Eif4e1b Eukaryotic translation initiation factor 4E type 1B in Mus musculus [Q3UTA9]

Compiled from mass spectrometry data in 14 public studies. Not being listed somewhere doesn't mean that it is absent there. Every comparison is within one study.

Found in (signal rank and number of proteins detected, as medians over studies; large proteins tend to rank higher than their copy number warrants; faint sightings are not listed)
- germinal vesicle oocytes  #250 of 3800 (2 studies, 180 to 320)
- full-grown oocytes  #300 of 3200 (2 studies, 240 to 360)
- MII oocytes  #430 of 5200 (3 studies, 360 to 520)
- mini-oocytes  #480 of 6000 (1 study)
- oocytes  #300 of 2000 (6 studies, 140 to 400)
- late 1-cell embryo  #620 of 5200 (2 studies, 590 to 650)
- metaphase II oocytes  #400 of 1600 (1 study)
- 1-cell embryo  #490 of 2000 (2 studies, 420 to 550)
- oocytes and preimplantation embryos  #640 of 2600 (1 study)
- late 2-cell embryo  #1200 of 5200 (2 studies)
- 2-cell embryo  #1000 of 1800 (2 studies, 690 to 1300)

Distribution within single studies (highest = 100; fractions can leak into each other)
- germinal vesicle oocytes 100, metaphase II oocytes 73, 1-cell embryo 64, 2-cell embryo 26
- MII oocytes 100, late 1-cell embryo 80, late 2-cell embryo 33
- MII oocytes 100, late 1-cell embryo 85, late 2-cell embryo 37, 4-cell embryo 26, down to blastocyst 3

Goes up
- postnatal day 5 vs day 2, in oocytes isolated from mouse ovaries: 50x (n=6)
- postnatal day 10 vs day 5, in oocytes isolated from mouse ovaries: 1.5x (n=6)

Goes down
- 8-cell embryo vs 4-cell embryo, in mouse oocytes and preimplantation embryos: 2x (n=3)
- blastocyst vs full-grown oocyte, in blastocysts from C57BL/6J female x PWK/PhJ male mice, cultured in vitro from 8-cell embryos vs full-grown oocytes of C57BL/6J female mice: quantified only in Full-grown oocyte (n=2)
- late 2-cell embryos vs late 1-cell embryos, in late 2-cell embryos of B6D2F1 mice vs late 1-cell embryos of B6D2F1 mice: 2.4x (n=2)
- 4F mini-oocytes (day 21) vs in vivo fully grown oocytes, in oocyte-like cells (mini-oocytes) induced in culture from mouse embryonic stem cells vs fully grown oocytes collected from ovaries of mice: 2.6x (n=3)
- 8F mini-oocytes (day 21) vs in vivo fully grown oocytes, in oocyte-like cells (mini-oocytes) induced in culture from mouse embryonic stem cells vs fully grown oocytes collected from ovaries of mice: 2.4x (n=3)